# Proteome of wild-type mouse bone marrow pre-B cells (rows 1–363 of 2911)

Pre-B cells are B cell progenitors that have rearranged their immunoglobulin heavy chain but do not yet display surface IgM. Here they were sorted by flow cytometry as B220+CD19+IgM−CD43− cells from the bone marrow of wild-type mice and analysed by label-free mass spectrometry. They serve as the reference in a study of SIRT7, an NAD+-dependent deacetylase that removes an acetyl group from the B-lineage master regulator Pax5 and so stabilises it.

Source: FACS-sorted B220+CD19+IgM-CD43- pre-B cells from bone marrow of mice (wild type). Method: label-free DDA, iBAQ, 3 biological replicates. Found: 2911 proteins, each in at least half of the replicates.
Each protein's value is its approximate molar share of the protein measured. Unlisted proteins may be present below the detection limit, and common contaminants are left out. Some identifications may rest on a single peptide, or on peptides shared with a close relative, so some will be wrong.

Histone H4 (H4c1) [P62806]: 2.1%; Peptidyl-prolyl cis-trans isomerase A (Ppia) [P17742]: 2.1%; Heterogeneous nuclear ribonucleoproteins A2/B1 (Hnrnpa2b1) [O88569]: 1.3%; Cofilin-1 (Cfl1) [P18760]: 1.2%; Glyceraldehyde-3-phosphate dehydrogenase (Gapdh) [P16858]: 1.2%; High mobility group protein B1 (Hmgb1) [P63158]: 1.1%; Heterogeneous nuclear ribonucleoprotein A3 (Hnrnpa3) [Q8BG05]: 1.1%; Rho GDP-dissociation inhibitor 2 (Arhgdib) [Q61599]: 1%; Ubiquitin-ribosomal protein eL40 fusion protein (Uba52/Rps27a/Ubb/…) [P62984]: 1%; Chromobox protein homolog 3 (Cbx3) [P23198]: 0.84%.
14-3-3 protein zeta/delta (Ywhaz) [P63101]: 0.83%; Elongation factor 1-alpha 1 (Eef1a1) [P10126]: 0.82%; Rho GDP-dissociation inhibitor 1 (Arhgdia) [Q99PT1]: 0.74%; Nucleophosmin (Npm1) [Q61937]: 0.73%; Lamin-B1 (Lmnb1) [P14733]: 0.73%; Heat shock cognate 71 kDa protein (Hspa8) [P63017]: 0.71%; High mobility group protein B2 (Hmgb2) [P30681]: 0.63%; Activated RNA polymerase II transcriptional coactivator p15 (Sub1) [P11031]: 0.6%; ATP synthase F(1) complex catalytic subunit beta, mitochondrial (Atp5f1b) [P56480]: 0.6%; Small ribosomal subunit protein eS28 (Rps28) [P62858]: 0.6%.
Heat shock protein HSP 90-beta (Hsp90ab1) [P11499]: 0.59%; Coronin-1A (Coro1a) [O89053]: 0.52%; SH3 domain-binding glutamic acid-rich-like protein 3 (Sh3bgrl3) [Q91VW3]: 0.51%; Heterogeneous nuclear ribonucleoprotein A1 (Hnrnpa1) [P49312]: 0.5%; 14-3-3 protein epsilon (Ywhae) [P62259]: 0.49%; Transketolase (Tkt) [P40142]: 0.48%; Heterogeneous nuclear ribonucleoprotein F (Hnrnpf) [Q9Z2X1]: 0.48%; Alpha-enolase (Eno1) [P17182]: 0.46%; Superoxide dismutase [Cu-Zn] (Sod1) [P08228]: 0.45%; RNA-binding protein 3 (Rbm3) [O89086]: 0.44%.
Heat shock protein HSP 90-alpha (Hsp90aa1) [P07901]: 0.43%; Heterogeneous nuclear ribonucleoprotein K (Hnrnpk) [P61979]: 0.43%; Serine/arginine-rich splicing factor 2 (Srsf2) [Q62093]: 0.42%; GTP-binding nuclear protein Ran (Ran) [P62827]: 0.41%; Nucleolin (Ncl) [P09405]: 0.4%; Small ribosomal subunit protein uS2 (Rpsa) [P14206]: 0.4%; Leukocyte elastase inhibitor A (Serpinb1a) [Q9D154]: 0.37%; Malate dehydrogenase, cytoplasmic (Mdh1) [P14152]: 0.36%; Translationally-controlled tumor protein (Tpt1) [P63028]: 0.36%; Peroxiredoxin-1 (Prdx1) [P35700]: 0.35%.
Profilin-1 (Pfn1) [P62962]: 0.35%; Transgelin-2 (Tagln2) [Q9WVA4]: 0.34%; Large ribosomal subunit protein P1 (Rplp1) [P47955]: 0.34%; Heterogeneous nuclear ribonucleoprotein D0 (Hnrnpd) [Q60668]: 0.33%; Heterogeneous nuclear ribonucleoprotein A0 (Hnrnpa0) [Q9CX86]: 0.33%; Serine/arginine-rich splicing factor 3 (Srsf3) [P84104]: 0.33%; Myosin light polypeptide 6 (Myl6) [Q60605]: 0.32%; Heterogeneous nuclear ribonucleoprotein L (Hnrnpl) [Q8R081]: 0.32%; 60 kDa heat shock protein, mitochondrial (Hspd1) [P63038]: 0.31%; Hemoglobin subunit beta-2 (Hbb-b2) [P02089]: 0.31%.
L-lactate dehydrogenase A chain (Ldha) [P06151]: 0.31%; 10 kDa heat shock protein, mitochondrial (Hspe1) [Q64433]: 0.3%; Histone H2A.V (H2az2/H2az1) [Q3THW5]: 0.3%; Large ribosomal subunit protein P2 (Rplp2) [P99027]: 0.3%; Small ubiquitin-related modifier 2 (Sumo2/Sumo3) [P61957]: 0.29%; Plastin-2 (Lcp1) [Q61233]: 0.28%; Acidic leucine-rich nuclear phosphoprotein 32 family member A (Anp32a) [O35381]: 0.28%; Small ribosomal subunit protein eS21 (Rps21) [Q9CQR2]: 0.28%; Heterogeneous nuclear ribonucleoproteins C1/C2 (Hnrnpc) [Q9Z204]: 0.27%; Protein SET (Set) [Q9EQU5]: 0.27%.
Phosphatidylethanolamine-binding protein 1 (Pebp1) [P70296]: 0.27%; Heterogeneous nuclear ribonucleoprotein A/B (Hnrnpab) [Q99020]: 0.26%; Adenylyl cyclase-associated protein 1 (Cap1) [P40124]: 0.26%; ATP synthase F(1) complex subunit alpha, mitochondrial (Atp5f1a) [Q03265]: 0.26%; Triosephosphate isomerase (Tpi1) [P17751]: 0.25%; F-actin-capping protein subunit alpha-1 (Capza1) [P47753]: 0.25%; Thioredoxin (Txn) [P10639]: 0.25%; Adenosylhomocysteinase (Ahcy) [P50247]: 0.25%; Ferritin light chain 1 (Ftl1) [P29391]: 0.25%; Small nuclear ribonucleoprotein Sm D3 (Snrpd3) [P62320]: 0.24%.
Protein disulfide-isomerase A3 (Pdia3) [P27773]: 0.24%; RNA-binding protein 8A (Rbm8a) [Q9CWZ3]: 0.23%; Enhancer of rudimentary homolog (Erh) [P84089]: 0.23%; Stathmin (Stmn1) [P54227]: 0.23%; Proteasome subunit alpha type-5 (Psma5) [Q9Z2U1]: 0.23%; Chloride intracellular channel protein 1 (Clic1) [Q9Z1Q5]: 0.23%; Endoplasmic reticulum chaperone BiP (Hspa5) [P20029]: 0.23%; Hematopoietic lineage cell-specific protein (Hcls1) [P49710]: 0.23%; Elongation factor 2 (Eef2) [P58252]: 0.23%; 6-phosphogluconolactonase (Pgls) [Q9CQ60]: 0.22%.
14-3-3 protein beta/alpha (Ywhab) [Q9CQV8]: 0.22%; Endoplasmin (Hsp90b1) [P08113]: 0.22%; Malate dehydrogenase, mitochondrial (Mdh2) [P08249]: 0.22%; TAR DNA-binding protein 43 (Tardbp) [Q921F2]: 0.22%; Tubulin beta-5 chain (Tubb5) [P99024]: 0.22%; Barrier-to-autointegration factor (Banf1) [O54962]: 0.22%; SUMO-conjugating enzyme UBC9 (Ube2i) [P63280]: 0.22%; Acidic leucine-rich nuclear phosphoprotein 32 family member E (Anp32e) [P97822]: 0.21%; 14-3-3 protein theta (Ywhaq) [P68254]: 0.21%; Phosphoglycerate kinase 1 (Pgk1) [P09411]: 0.21%.
Moesin (Msn) [P26041]: 0.21%; Macrophage-capping protein (Capg) [P24452]: 0.2%; Ran-specific GTPase-activating protein (Ranbp1) [P34022]: 0.2%; Small ribosomal subunit protein RACK1 (Rack1) [P68040]: 0.2%; RNA-binding protein FUS (Fus) [P56959]: 0.2%; Rab GDP dissociation inhibitor beta (Gdi2) [Q61598]: 0.19%; Heterogeneous nuclear ribonucleoprotein M (Hnrnpm) [Q9D0E1]: 0.19%; Non-POU domain-containing octamer-binding protein (Nono) [Q99K48]: 0.19%; Small nuclear ribonucleoprotein Sm D1 (Snrpd1) [P62315]: 0.19%; Tropomyosin alpha-3 chain (Tpm3) [P21107]: 0.19%.
Actin-related protein 2 (Actr2) [P61161]: 0.18%; Myosin-9 (Myh9) [Q8VDD5]: 0.18%; 14-3-3 protein eta (Ywhah) [P68510]: 0.18%; Calreticulin (Calr) [P14211]: 0.17%; Serine/arginine-rich splicing factor 1 (Srsf1) [Q6PDM2]: 0.17%; SAP domain-containing ribonucleoprotein (Sarnp) [Q9D1J3]: 0.17%; Large ribosomal subunit protein uL18 (Rpl5) [P47962]: 0.17%; Prothymosin alpha (Ptma) [P26350]: 0.17%; Heterogeneous nuclear ribonucleoprotein U (Hnrnpu) [Q8VEK3]: 0.17%; Transaldolase (Taldo1) [Q93092]: 0.17%.
Protein S100-A8 (S100a8) [P27005]: 0.17%; Pyruvate kinase PKM (Pkm) [P52480]: 0.17%; Serine/arginine-rich splicing factor 7 (Srsf7) [Q8BL97]: 0.17%; Transformer-2 protein homolog beta (Tra2b) [P62996]: 0.16%; Histone-binding protein RBBP4 (Rbbp4) [Q60972]: 0.16%; 14-3-3 protein gamma (Ywhag) [P61982]: 0.16%; Splicing factor 3B subunit 5 (Sf3b5) [Q923D4]: 0.16%; Protein RCC2 (Rcc2) [Q8BK67]: 0.16%; ELAV-like protein 1 (Elavl1) [P70372]: 0.16%; Large ribosomal subunit protein eL22 (Rpl22) [P67984]: 0.16%.
Eukaryotic translation initiation factor 5A-1 (Eif5a) [P63242]: 0.16%; A-kinase anchor protein 12 (Akap12) [Q9WTQ5]: 0.16%; Myosin light chain 4 (Myl4) [P09541]: 0.16%; DnaJ homolog subfamily C member 9 (Dnajc9) [Q91WN1]: 0.16%; WD repeat-containing protein 1 (Wdr1) [O88342]: 0.16%; Ferritin heavy chain (Fth1) [P09528]: 0.16%; Macrophage migration inhibitory factor (Mif) [P34884]: 0.16%; Coactosin-like protein (Cotl1) [Q9CQI6]: 0.16%; Transcription intermediary factor 1-beta (Trim28) [Q62318]: 0.16%; Lymphocyte-specific protein 1 (Lsp1) [P19973]: 0.16%.
Small ribosomal subunit protein eS17 (Rps17) [P63276]: 0.16%; Apoptosis-associated speck-like protein containing a CARD (Pycard) [Q9EPB4]: 0.16%; Large ribosomal subunit protein uL23 (Rpl23a) [P62751]: 0.15%; Proliferating cell nuclear antigen (Pcna) [P17918]: 0.15%; Myotrophin (Mtpn) [P62774]: 0.15%; Histone H1.1 (H1-1) [P43275]: 0.15%; Aldo-keto reductase family 1 member B1 (Akr1b1) [P45376]: 0.15%; Vimentin (Vim) [P20152]: 0.15%; Small ribosomal subunit protein uS11 (Rps14) [P62264]: 0.15%; Peroxiredoxin-2 (Prdx2) [Q61171]: 0.15%.
Eukaryotic translation initiation factor 4H (Eif4h) [Q9WUK2]: 0.15%; Actin-related protein 2/3 complex subunit 2 (Arpc2) [Q9CVB6]: 0.14%; F-actin-capping protein subunit alpha-2 (Capza2) [P47754]: 0.14%; Transitional endoplasmic reticulum ATPase (Vcp) [Q01853]: 0.14%; Splicing factor, proline- and glutamine-rich (Sfpq) [Q8VIJ6]: 0.14%; Peptidyl-prolyl cis-trans isomerase FKBP1A (Fkbp1a) [P26883]: 0.14%; Small ribosomal subunit protein eS12 (Rps12) [P63323]: 0.14%; Small ribosomal subunit protein eS6 (Rps6) [P62754]: 0.14%; Elongation factor 1-delta (Eef1d) [P57776]: 0.14%; Chromobox protein homolog 1 (Cbx1) [P83917]: 0.14%.
Elongation factor 1-beta (Eef1b) [O70251]: 0.14%; Histone H2A type 1-P (Hist1h2ap/Hist1h2ao/Hist1h2an/…) [C0HKE9]: 0.14%; Large ribosomal subunit protein uL2 (Rpl8) [P62918]: 0.14%; Small ribosomal subunit protein uS10 (Rps20) [P60867]: 0.13%; Small ribosomal subunit protein eS8 (Rps8) [P62242]: 0.13%; Eukaryotic initiation factor 4A-I (Eif4a1) [P60843]: 0.13%; Aldehyde dehydrogenase, mitochondrial (Aldh2) [P47738]: 0.13%; Thymosin beta-10 (Tmsb10) [Q6ZWY8]: 0.13%; Chromobox protein homolog 5 (Cbx5) [Q61686]: 0.13%; Proteasome activator complex subunit 1 (Psme1) [P97371]: 0.13%.
Stress-induced-phosphoprotein 1 (Stip1) [Q60864]: 0.12%; Polyadenylate-binding protein 1 (Pabpc1) [P29341]: 0.12%; ATP synthase F(0) complex subunit e, mitochondrial (Atp5me) [Q06185]: 0.12%; Tyrosine-protein kinase SYK (Syk) [P48025]: 0.12%; Proliferation-associated protein 2G4 (Pa2g4) [P50580]: 0.12%; Large ribosomal subunit protein uL10 (Rplp0) [P14869]: 0.12%; Spliceosome RNA helicase Ddx39b (Ddx39b) [Q9Z1N5]: 0.12%; Serine/arginine-rich splicing factor 5 (Srsf5) [O35326]: 0.12%; Calmodulin-3 (Calm3/Calm2/Calm1) [P0DP28]: 0.12%; Actin-related protein 2/3 complex subunit 3 (Arpc3) [Q9JM76]: 0.12%.
Transcription factor BTF3 (Btf3) [Q64152]: 0.12%; Adenosine 5'-monophosphoramidase HINT1 (Hint1) [P70349]: 0.12%; Clathrin light chain A (Clta) [O08585]: 0.12%; Carbonic anhydrase 2 (Ca2) [P00920]: 0.12%; LIM domain-containing protein 2 (Limd2) [Q8BGB5]: 0.11%; UMP-CMP kinase (Cmpk1) [Q9DBP5]: 0.11%; Far upstream element-binding protein 2 (Khsrp) [Q3U0V1]: 0.11%; Glia maturation factor gamma (Gmfg) [Q9ERL7]: 0.11%; T-complex protein 1 subunit beta (Cct2) [P80314]: 0.11%; Small ribosomal subunit protein eS7 (Rps7) [P62082]: 0.11%.
U6 snRNA-associated Sm-like protein LSm3 (Lsm3) [P62311]: 0.11%; Heat shock 70 kDa protein 4 (Hspa4) [Q61316]: 0.11%; Large ribosomal subunit protein uL22 (Rpl17) [Q9CPR4]: 0.11%; Protein disulfide-isomerase (P4hb) [P09103]: 0.11%; T-complex protein 1 subunit theta (Cct8) [P42932]: 0.11%; Tyrosine-protein phosphatase non-receptor type 6 (Ptpn6) [P29351]: 0.11%; Large ribosomal subunit protein eL21 (Rpl21) [O09167]: 0.11%; Proteasome subunit alpha type-7 (Psma7) [Q9Z2U0]: 0.11%; Actin-related protein 2/3 complex subunit 1B (Arpc1b) [Q9WV32]: 0.1%; Phosphoglycerate mutase 1 (Pgam1) [Q9DBJ1]: 0.1%.
Acyl-CoA-binding protein (Dbi) [P31786]: 0.1%; T-complex protein 1 subunit epsilon (Cct5) [P80316]: 0.1%; Nucleosome assembly protein 1-like 1 (Nap1l1) [P28656]: 0.1%; Ubiquitin-like modifier-activating enzyme 1 (Uba1) [Q02053]: 0.1%; Lactoylglutathione lyase (Glo1) [Q9CPU0]: 0.1%; Large ribosomal subunit protein eL19 (Rpl19) [P84099]: 0.1%; F-actin-capping protein subunit beta (Capzb) [P47757]: 0.1%; Elongation factor 1-gamma (Eef1g) [Q9D8N0]: 0.1%; Probable ATP-dependent RNA helicase DDX5 (Ddx5) [Q61656]: 0.1%; ATP synthase peripheral stalk subunit d, mitochondrial (Atp5pd) [Q9DCX2]: 0.1%.
Proteasome subunit alpha type-3 (Psma3) [O70435]: 0.1%; NHP2-like protein 1 (Snu13) [Q9D0T1]: 0.1%; Y-box-binding protein 1 (Ybx1) [P62960]: 0.099%; U6 snRNA-associated Sm-like protein LSm5 (Lsm5) [P62322]: 0.099%; Large ribosomal subunit protein uL3 (Rpl3) [P27659]: 0.098%; Alpha-actinin-4 (Actn4) [P57780]: 0.097%; Parkinson disease protein 7 homolog (Park7) [Q99LX0]: 0.096%; Cytochrome c oxidase subunit 4 isoform 1, mitochondrial (Cox4i1) [P19783]: 0.096%; Small ribosomal subunit protein eS19 (Rps19) [Q9CZX8]: 0.096%; Splicing factor 1 (Sf1) [Q64213]: 0.096%.
Myosin regulatory light chain 12B (Myl12b) [Q3THE2]: 0.096%; Glutathione peroxidase 1 (Gpx1) [P11352]: 0.095%; Polypyrimidine tract-binding protein 1 (Ptbp1) [P17225]: 0.095%; Putative RNA-binding protein Luc7-like 2 (Luc7l2) [Q7TNC4]: 0.095%; Large ribosomal subunit protein eL36 (Rpl36) [P47964]: 0.095%; Immunoglobulin kappa constant (Igkc) [P01837]: 0.093%; Fructose-bisphosphate aldolase A (Aldoa) [P05064]: 0.093%; S-phase kinase-associated protein 1 (Skp1) [Q9WTX5]: 0.093%; Chitinase-like protein 3 (Chil3) [O35744]: 0.093%; Peptidyl-prolyl cis-trans isomerase FKBP3 (Fkbp3) [Q62446]: 0.092%.
Deoxynucleoside triphosphate triphosphohydrolase SAMHD1 (Samhd1) [Q60710]: 0.092%; Aconitate hydratase, mitochondrial (Aco2) [Q99KI0]: 0.092%; Large ribosomal subunit protein uL24 (Rpl26) [P61255]: 0.091%; Protein dpy-30 homolog (Dpy30) [Q99LT0]: 0.091%; Calcyclin-binding protein (Cacybp) [Q9CXW3]: 0.09%; Ras-related C3 botulinum toxin substrate 2 (Rac2) [Q05144]: 0.09%; Small ribosomal subunit protein eS24 (Rps24) [P62849]: 0.09%; Fumarate hydratase, mitochondrial (Fh) [P97807]: 0.089%; Protein DEK (Dek) [Q7TNV0]: 0.089%; Hsc70-interacting protein (St13) [Q99L47]: 0.088%.
Osteoclast-stimulating factor 1 (Ostf1) [Q62422]: 0.088%; E3 ubiquitin-protein ligase RBX1 (Rbx1) [P62878]: 0.088%; Large ribosomal subunit protein eL13 (Rpl13) [P47963]: 0.088%; Eukaryotic translation initiation factor 1 (Eif1) [P48024]: 0.087%; Actin-related protein 3 (Actr3) [Q99JY9]: 0.087%; Small ribosomal subunit protein uS3 (Rps3) [P62908]: 0.087%; Nucleoside diphosphate kinase A (Nme1) [P15532]: 0.086%; Pre-mRNA-processing factor 19 (Prpf19) [Q99KP6]: 0.085%; T-complex protein 1 subunit zeta (Cct6a) [P80317]: 0.085%; Actin-related protein 2/3 complex subunit 4 (Arpc4) [P59999]: 0.084%.
FACT complex subunit SSRP1 (Ssrp1) [Q08943]: 0.084%; DAZ-associated protein 1 (Dazap1) [Q9JII5]: 0.084%; Protein arginine N-methyltransferase 1 (Prmt1) [Q9JIF0]: 0.084%; Large ribosomal subunit protein uL11 (Rpl12) [P35979]: 0.083%; Hepatoma-derived growth factor (Hdgf) [P51859]: 0.083%; DNA replication licensing factor MCM3 (Mcm3) [P25206]: 0.082%; D-3-phosphoglycerate dehydrogenase (Phgdh) [Q61753]: 0.082%; Protein disulfide-isomerase A4 (Pdia4) [P08003]: 0.082%; Splicing factor U2AF 65 kDa subunit (U2af2) [P26369]: 0.082%; Nuclear autoantigenic sperm protein (Nasp) [Q99MD9]: 0.081%.
Elongin-C (Eloc) [P83940]: 0.081%; Calumenin (Calu) [O35887]: 0.081%; POU domain class 2-associating factor 1 (Pou2af1) [Q64693]: 0.081%; Nucleosome assembly protein 1-like 4 (Nap1l4) [Q78ZA7]: 0.081%; Cytochrome c oxidase subunit 5A, mitochondrial (Cox5a) [P12787]: 0.08%; Cytochrome b-c1 complex subunit 7 (Uqcrb) [Q9D855]: 0.08%; Heterogeneous nuclear ribonucleoprotein D-like (Hnrnpdl) [Q9Z130]: 0.079%; Peroxiredoxin-6 (Prdx6) [O08709]: 0.079%; Microtubule-associated protein RP/EB family member 1 (Mapre1) [Q61166]: 0.079%; T-complex protein 1 subunit alpha (Tcp1) [P11983]: 0.078%.
Cysteine and glycine-rich protein 1 (Csrp1) [P97315]: 0.078%; Coatomer subunit zeta-1 (Copz1) [P61924]: 0.078%; Ras GTPase-activating-like protein IQGAP1 (Iqgap1) [Q9JKF1]: 0.078%; Transcription elongation factor A protein 1 (Tcea1) [P10711]: 0.078%; Poly(rC)-binding protein 1 (Pcbp1) [P60335]: 0.077%; Small ribosomal subunit protein eS27 (Rps27) [Q6ZWU9]: 0.077%; Cystatin-B (Cstb) [Q62426]: 0.076%; Small nuclear ribonucleoprotein Sm D2 (Snrpd2) [P62317]: 0.076%; Ubiquitin-fold modifier 1 (Ufm1) [P61961]: 0.076%; Thioredoxin-like protein 1 (Txnl1) [Q8CDN6]: 0.076%.
Serine/arginine-rich splicing factor 10 (Srsf10) [Q9R0U0]: 0.076%; Splicing factor 3A subunit 3 (Sf3a3) [Q9D554]: 0.075%; Non-selective voltage-gated ion channel VDAC1 (Vdac1) [Q60932]: 0.075%; Small nuclear ribonucleoprotein F (Snrpf) [P62307]: 0.074%; Proteasome subunit alpha type-6 (Psma6) [Q9QUM9]: 0.074%; U1 small nuclear ribonucleoprotein 70 kDa (Snrnp70) [Q62376]: 0.074%; H-2 class II histocompatibility antigen, A-B alpha chain (H2-Aa) [P14434]: 0.074%; DNA replication licensing factor MCM6 (Mcm6) [P97311]: 0.074%; Peptidyl-prolyl cis-trans isomerase B (Ppib) [P24369]: 0.074%; Eukaryotic translation initiation factor 3 subunit I (Eif3i) [Q9QZD9]: 0.073%.
Replication protein A 14 kDa subunit (Rpa3) [Q9CQ71]: 0.073%; Cytochrome b5 type B (Cyb5b) [Q9CQX2]: 0.073%; Ezrin (Ezr) [P26040]: 0.073%; Nuclear transport factor 2 (Nutf2) [P61971]: 0.072%; Stress-70 protein, mitochondrial (Hspa9) [P38647]: 0.072%; Small ubiquitin-related modifier 1 (Sumo1) [P63166]: 0.072%; 5'(3')-deoxyribonucleotidase, cytosolic type (Nt5c) [Q9JM14]: 0.072%; Large ribosomal subunit protein uL5 (Rpl11) [Q9CXW4]: 0.071%; Small ribosomal subunit protein uS19 (Rps15) [P62843]: 0.071%; Tropomyosin alpha-4 chain (Tpm4) [Q6IRU2]: 0.071%.
DNA replication licensing factor MCM7 (Mcm7) [Q61881]: 0.071%; Histone-binding protein RBBP7 (Rbbp7) [Q60973]: 0.071%; Caprin-1 (Caprin1) [Q60865]: 0.071%; Tubulin-specific chaperone A (Tbca) [P48428]: 0.071%; Bifunctional purine biosynthesis protein ATIC (Atic) [Q9CWJ9]: 0.07%; Nuclear migration protein nudC (Nudc) [O35685]: 0.07%; Peroxiredoxin-4 (Prdx4) [O08807]: 0.07%; Large ribosomal subunit protein uL1 (Rpl10a) [P53026]: 0.07%; RNA-splicing ligase RtcB homolog (Rtcb) [Q99LF4]: 0.07%; 26S proteasome regulatory subunit 6A (Psmc3) [O88685]: 0.07%.
Glutathione S-transferase P 1 (Gstp1) [P19157]: 0.069%; Ubiquitin-like protein NEDD8 (Nedd8) [P29595]: 0.069%; Purine nucleoside phosphorylase (Pnp) [P23492]: 0.069%; Cytochrome c oxidase subunit 6A1, mitochondrial (Cox6a1) [P43024]: 0.069%; Protein disulfide-isomerase A6 (Pdia6) [Q922R8]: 0.069%; Clathrin heavy chain 1 (Cltc) [Q68FD5]: 0.069%; Large ribosomal subunit protein uL4 (Rpl4) [Q9D8E6]: 0.069%; ADP-ribosylation factor 1 (Arf1/Arf3/Arf2) [P84078]: 0.069%; Proteasome subunit beta type-4 (Psmb4) [P99026]: 0.068%; Poly(U)-binding-splicing factor PUF60 (Puf60) [Q3UEB3]: 0.068%.
RuvB-like 2 (Ruvbl2) [Q9WTM5]: 0.068%; Glutaredoxin-3 (Glrx3) [Q9CQM9]: 0.068%; Ubiquitin thioesterase OTUB1 (Otub1) [Q7TQI3]: 0.068%; Platelet-activating factor acetylhydrolase IB subunit alpha1 (Pafah1b3) [Q61205]: 0.068%; Actin, cytoplasmic 1 (Actb) [P60710]: 0.067%; Glucose-6-phosphate isomerase (Gpi) [P06745]: 0.067%; Drebrin-like protein (Dbnl) [Q62418]: 0.066%; Glycerol-3-phosphate dehydrogenase 1-like protein (Gpd1l) [Q3ULJ0]: 0.066%; Muscleblind-like protein 1 (Mbnl1) [Q9JKP5]: 0.066%; RuvB-like 1 (Ruvbl1) [P60122]: 0.066%.
Elongation factor Tu, mitochondrial (Tufm) [Q8BFR5]: 0.066%; Mitotic checkpoint protein BUB3 (Bub3) [Q9WVA3]: 0.065%; Dihydropyrimidinase-related protein 2 (Dpysl2) [O08553]: 0.065%; Proteasome subunit beta type-1 (Psmb1) [O09061]: 0.065%; NSFL1 cofactor p47 (Nsfl1c) [Q9CZ44]: 0.065%; Eukaryotic initiation factor 4A-III (Eif4a3) [Q91VC3]: 0.065%; Sorting nexin-2 (Snx2) [Q9CWK8]: 0.064%; Synaptosomal-associated protein 29 (Snap29) [Q9ERB0]: 0.064%; Citrate synthase, mitochondrial (Cs) [Q9CZU6]: 0.064%; Nucleoside diphosphate kinase B (Nme2) [Q01768]: 0.064%.
U6 snRNA-associated Sm-like protein LSm2 (Lsm2) [O35900]: 0.063%; Huntingtin-interacting protein K (Hypk) [Q9CR41]: 0.063%; Heterogeneous nuclear ribonucleoprotein H (Hnrnph1) [O35737]: 0.063%; Protein FAM107B (Fam107b) [Q3TGF2]: 0.063%; Hypoxanthine-guanine phosphoribosyltransferase (Hprt1) [P00493]: 0.063%; Large ribosomal subunit protein eL28 (Rpl28) [P41105]: 0.062%; Histone H1.5 (H1-5) [P43276]: 0.062%; Proteasome subunit alpha type-1 (Psma1) [Q9R1P4]: 0.062%; Serine/threonine-protein phosphatase 2A 65 kDa regulatory subunit A alpha isoform (Ppp2r1a) [Q76MZ3]: 0.062%; Core histone macro-H2A.1 (Macroh2a1) [Q9QZQ8]: 0.062%.
Septin-7 (Septin7) [O55131]: 0.062%; Leukotriene A-4 hydrolase (Lta4h) [P24527]: 0.062%; Peroxiredoxin-5, mitochondrial (Prdx5) [P99029]: 0.062%; Serine-threonine kinase receptor-associated protein (Strap) [Q9Z1Z2]: 0.062%; Annexin A1 (Anxa1) [P10107]: 0.061%; Polyadenylate-binding protein 2 (Pabpn1) [Q8CCS6]: 0.061%; Heterogeneous nuclear ribonucleoprotein Q (Syncrip) [Q7TMK9]: 0.06%; Ras-related protein Rab-7a (Rab7a) [P51150]: 0.06%; TRAF-interacting protein with FHA domain-containing protein A (Tifa) [Q793I8]: 0.059%; T-complex protein 1 subunit gamma (Cct3) [P80318]: 0.059%.
Tubulin beta-4B chain (Tubb4b) [P68372]: 0.059%; Endoplasmic reticulum resident protein 29 (Erp29) [P57759]: 0.059%; Spectrin alpha chain, non-erythrocytic 1 (Sptan1) [P16546]: 0.059%; Cytochrome c, somatic (Cycs) [P62897]: 0.059%; Ubiquitin carboxyl-terminal hydrolase isozyme L3 (Uchl3/Uchl4) [Q9JKB1]: 0.058%; RNA-binding protein EWS (Ewsr1) [Q61545]: 0.058%; Proteasome subunit alpha type-2 (Psma2) [P49722]: 0.058%; ATP-dependent RNA helicase DDX39A (Ddx39a) [Q8VDW0]: 0.058%; Large ribosomal subunit protein eL14 (Rpl14) [Q9CR57]: 0.058%; Cytochrome b-c1 complex subunit 2, mitochondrial (Uqcrc2) [Q9DB77]: 0.057%.
Transforming protein RhoA (Rhoa) [Q9QUI0]: 0.057%; T-complex protein 1 subunit delta (Cct4) [P80315]: 0.057%; Peptidyl-prolyl cis-trans isomerase FKBP4 (Fkbp4) [P30416]: 0.057%.

Histone H4, high-mobility-group proteins, hnRNPs, nucleophosmin and lamin B1 are among the most abundant proteins, which fits small lymphoid cells whose volume is mostly nucleus. Hematopoietic-restricted proteins such as coronin-1A and Rho GDP-dissociation inhibitor 2 rank near the top as well. Cells sorted from marrow can carry proteins from red cells and granulocytes.